# cspD, Cold shock-like protein CspD in Pseudomonas putida [Q88FS3]

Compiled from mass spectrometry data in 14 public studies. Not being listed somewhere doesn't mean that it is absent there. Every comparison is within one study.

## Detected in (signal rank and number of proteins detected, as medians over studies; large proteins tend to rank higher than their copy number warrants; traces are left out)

* cultured cells — no. 710 of 2000 (14 studies, middle half 630 to 850)

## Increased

* Pseudomonas putida KT2440 wild-type strain cultures; acetate vs glucose as carbon source: 1.8× (n=3)
* cells of engineered Pseudomonas putida KT2440 strains; evolved strain LSM1 vs parental strain JE3692, both in glucose minimal medium: 1.5× (n=4)
* Pseudomonas putida KT2440 isoprenol-producing CRISPRi strains; CRISPRi of PP_0813, PP_0814, PP_1769 vs control strain: 1.9× (n=3)
* Pseudomonas putida KT2440 CRISPRi strains engineered for isoprenol production; CRISPRi PP_0368+PP_0528+PP_0812 vs control strain: 2.2× (n=3)
* Pseudomonas putida KT2440 CRISPRi strains engineered for isoprenol production; CRISPRi PP_0368+PP_0751+PP_0812 vs control strain: 8× (n=3)
* Pseudomonas putida KT2440 CRISPRi strains engineered for isoprenol production; CRISPRi PP_0368+PP_0751+PP_0813 vs control strain: 8× (n=3)
* Pseudomonas putida KT2440 CRISPRi strains engineered for isoprenol production; CRISPRi PP_0368+PP_0751+PP_4189 vs control strain: 7.4× (n=3); this study has 10 more such comparisons
* Pseudomonas putida KT2440 cells; 0.5 uM PQQ vs DMSO, start-phase culture: 1.6× (n=4)

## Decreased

* engineered Pseudomonas putida KT2440 strain grown in M9 minimal medium; L-malate added to D-alanine vs D-alanine alone: 2.2× (n=3)
* Pseudomonas putida KT2440 wild-type cells carrying plasmid pTE518; 0.5 g/L isoprenol vs glucose: 1.7× (n=2)
* Pseudomonas putida KT2440 wild-type cells carrying plasmid pTE518; 1 g/L isoprenol vs glucose: 2.1× (n=2)
* Pseudomonas putida KT2440 wild-type cells carrying plasmid pTE518; 2 g/L isoprenol vs glucose: 2.1× (n=2)
* Pseudomonas putida KT2440 CRISPRi strains engineered for isoprenol production; CRISPRi PP_0751+PP_4191 vs control strain: 1.5× (n=3)
* Pseudomonas putida KT2440 CRISPRi strains engineered for isoprenol production; CRISPRi PP_0751+PP_4192 vs control strain: 1.6× (n=3)
* genome-reduced Pseudomonas putida KT2440 SEM1.4 cells grown on acetate minimal medium; acetate-evolved clone vs parental strain, both grown in 100 mM acetate: 38× (n=4)